## Lsm11 – U7 snRNA-associated Sm-like protein LSm11, Mus musculus [Q8BUV6]

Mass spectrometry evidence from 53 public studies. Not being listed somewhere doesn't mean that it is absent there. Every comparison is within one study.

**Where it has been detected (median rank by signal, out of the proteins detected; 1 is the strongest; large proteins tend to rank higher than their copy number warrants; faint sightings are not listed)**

* bone marrow inflammatory monocytes [rank 2300 of 6700 (1 study)]
* activated CD4+ T cells [rank 2100 of 4400 (1 study)]
* naive CD4+ T cells [rank 2200 of 4200 (2 studies, 2000 to 2400)]
* embryonic stem cells [rank 2700 of 5000 (3 studies, 2400 to 4800)]
* CD4+ T cells [rank 3800 of 7400 (3 studies, 3400 to 4800)]
* T-cell blasts [rank 2900 of 4100 (1 study)]
* primary neurons [rank 4300 of 9200 (1 study)]
* Neuro-2a cells [rank 4000 of 7200 (2 studies, 3900 to 4000)]
* T cells [rank 4200 of 7400 (1 study)]
* Th2 cells [rank 4100 of 7200 (2 studies, 3600 to 4600)]
* cerebellum [rank 4100 of 6900 (1 study)]
* brain [rank 4900 of 8900 (2 studies, 4800 to 5100)]
* CD8+ T cells [rank 4400 of 6900 (6 studies, 4300 to 4800)]
* spinal cord macrophages [rank 4900 of 8400 (1 study)]
* embryonic fibroblasts [rank 4800 of 7700 (1 study)]
* thalamus [rank 5200 of 8800 (1 study)]
* somites [rank 5200 of 7800 (1 study)]
* activated B cells [rank 5300 of 7800 (2 studies, 4900 to 5700)]
* cerebral cortex [rank 5700 of 8600 (1 study)]
* anterior presomitic mesoderm [rank 5400 of 7800 (1 study)]
* IMG microglial cells [rank 5700 of 8300 (1 study)]

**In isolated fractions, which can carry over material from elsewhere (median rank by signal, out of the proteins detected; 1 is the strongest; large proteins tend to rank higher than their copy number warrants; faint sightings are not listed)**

* embryonic stem cells, chromatin [rank 2300 of 7900 (1 study)]

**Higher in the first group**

* activated vs naive [primary B cells from mouse lymph nodes]: 4.9x (n=3)
* day 3 vs day 0 of reprogramming, CYLD-deficient [mouse embryonic fibroblasts and early iPSC colonies during reprogramming with Yamanaka factors]: quantified only in KO day 3 (n=3)
* postnatal day 5 vs day 2 [oocytes isolated from mouse ovaries]: 3x (n=6)

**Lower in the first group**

* rapamycin vs no rapamycin, both with anti-IgM + anti-CD40 + IL-4 [primary B cells from mouse lymph nodes, activated in culture]: 4x (n=3)
* TLR9 ligand added vs none, in wild-type B cells stimulated with anti-IgM and anti-CD40 [splenic CD23+ B cells from mice, purified and stimulated in vitro]: 1.4x (n=4)
* LB100 vs control shRNA without drug, both after 3 h telomere uncapping at 37 °C [TRF2ts Trf2-/-;p53-/- mouse embryonic fibroblasts]: 2x (n=3)
* 120 h vs 0 h [mouse embryonic stem cell-derived gastruloids]: 1.6x (n=3)
* 4F mini-oocytes (day 21) vs in vivo fully grown oocytes [oocyte-like cells (mini-oocytes) induced in culture from mouse embryonic stem cells vs fully grown oocytes collected from ovaries of mice]: quantified only in In vivo oocytes (n=3)
* 8F mini-oocytes (day 21) vs in vivo fully grown oocytes [oocyte-like cells (mini-oocytes) induced in culture from mouse embryonic stem cells vs fully grown oocytes collected from ovaries of mice]: quantified only in In vivo oocytes (n=3)

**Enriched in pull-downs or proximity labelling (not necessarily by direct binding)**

* PSD95 turboID vs cytosolic turboID [streptavidin pull-downs of biotinylated proteins from mouse cortical neurons]: 5.4x (n=2)
* PSD95 turboID vs no turboID [streptavidin pull-downs of biotinylated proteins from mouse cortical neurons]: quantified only in PSD95 turboID (n=2)
* FUS pull-down vs control pull-down [affinity pull-downs from cultured mouse cells]: quantified only in FUS bait (n=4)
* Advillin-Cre TurboID vs Cre-negative control, both given biotin water [streptavidin pull-downs from L3-L5 dorsal root ganglia of adult mice fed biotin water]: quantified only in TurboID neurons (n=8)
* PSD95 intrabody-TurboID vs control TurboID, wild-type mice, 1 month [biotinylated proteins captured from hippocampal CA1 pyramidal neurons of mice]: 3x (n=4)
* PSD95 intrabody-TurboID vs control TurboID, AppNL-G-F mice, 1 month [biotinylated proteins captured from hippocampal CA1 pyramidal neurons of mice]: 2.6x (n=4)
* PSD95 intrabody-TurboID vs control TurboID, AppNL-G-F mice, 6 months [biotinylated proteins captured from hippocampal CA1 pyramidal neurons of mice]: 2.9x (n=4)
* PSD95 intrabody-TurboID vs control TurboID [biotinylated proteins captured from hippocampal CA1 pyramidal neurons of mice]: 3.2x (n=4)
* POLE3-TurboID pull-down vs control [streptavidin pull-downs of biotinylated proteins from S-phase synchronized mouse NIH3T3 cells]: quantified only in POLE3 (n=2)
* 5' cap ssRNA vs 5' hydroxyl ssRNA [nucleic acid affinity pull-downs from lysates of mouse RAW 264.7 macrophages]: quantified only in ssRNA-CAP (n=4)
* 5' cap0 ssRNA vs 5' hydroxyl ssRNA [nucleic acid affinity pull-downs from lysates of mouse RAW 264.7 macrophages]: quantified only in ssRNA-CAP0 (n=4)
* PSD-targeted TurboID vs no TurboID [streptavidin pull-downs from somatosensory cortex of Tlx3-Cre mice (layer 5 IT neurons)]: quantified only in Tlx3 PSD (n=2)
* PSD-targeted TurboID vs cytoplasmic TurboID [streptavidin pull-downs from somatosensory cortex of Tlx3-Cre mice (layer 5 IT neurons)]: 7.2x (n=3)
* PSD-targeted TurboID vs cytoplasmic TurboID [streptavidin pull-downs from somatosensory cortex of Sim1-Cre mice (layer 5 PT neurons)]: 3.7x (n=3)

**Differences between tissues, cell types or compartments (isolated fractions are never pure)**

* nucleus vs whole cell input [mouse neural stem cells]: 1.6x higher (n=4)

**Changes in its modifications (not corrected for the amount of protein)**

* S15 phosphorylation (Q8BUV6): JAK2 V617F vs wild-type JAK2, both untreated [mouse Ba/F3 pro-B cells expressing JAK2]: 1.8x lower (n=4)
* S15 phosphorylation (Q8BUV6): 72 h of epiblast-like cell induction vs untreated [mouse embryonic stem cells (E14TG2a) differentiated towards epiblast-like cells]: 3.9x higher (n=4)
* S18 phosphorylation (Q8BUV6): JAK2 V617F vs wild-type JAK2, both untreated [mouse Ba/F3 pro-B cells expressing JAK2]: 3.1x lower (n=4)
* S18 phosphorylation (Q8BUV6): EPO vs untreated, wild-type JAK2 [mouse Ba/F3 pro-B cells expressing JAK2]: 2.8x lower (n=4)
* S18 phosphorylation (Q8BUV6): ruxolitinib and EPO vs EPO alone, wild-type JAK2 [mouse Ba/F3 pro-B cells expressing JAK2]: 2.2x higher (n=4)
* S18 phosphorylation (Q8BUV6): quizartinib (1.5 h) vs untreated [mouse Ba/F3 cells expressing FLT3-ITD with the insertion in the juxtamembrane domain]: 2x higher (n=4)
* S18 phosphorylation (Q8BUV6): 72 h of epiblast-like cell induction vs untreated [mouse embryonic stem cells (E14TG2a) differentiated towards epiblast-like cells]: 2.8x higher (n=4)
* S18 phosphorylation (Q8BUV6): 4OHT induction of cRAF-ErT2 (2 h) vs non-induced, both with DMSO [Erk1-knockout, Erk2-null mouse embryonic stem cells expressing analogue-sensitive Erk2 Q103A and inducible cRAF-ErT2]: 1.6x lower (n=3)
* S21 phosphorylation (Q8BUV6): 72 h of epiblast-like cell induction vs untreated [mouse embryonic stem cells (E14TG2a) differentiated towards epiblast-like cells]: 3.9x higher (n=4)
* S21 phosphorylation (Q8BUV6): 450 mOsm/l medium vs 350 mOsm/l control, both at 37 °C [quiescent primary lung fibroblasts from mice, grown to confluence in culture]: 1.4x higher (n=2)
* S21 phosphorylation (Q8BUV6): day 3 vs day 1 after plating, wild-type Erk1 [mouse NIH3T3 cell clones stably expressing human Erk1]: 2.6x lower (n=3)
* T250 phosphorylation (Q8BUV6): pilocarpine-induced status epilepticus vs mock treatment, both 4 h after, diazepam given to both [hippocampus of adult male C57BL/6N mice]: 1.3x higher (n=4)
* T250 phosphorylation (Q8BUV6): pilocarpine-induced status epilepticus vs mock treatment, both 24 h after, diazepam given to both [hippocampus of adult male C57BL/6N mice]: 1.4x higher (n=4)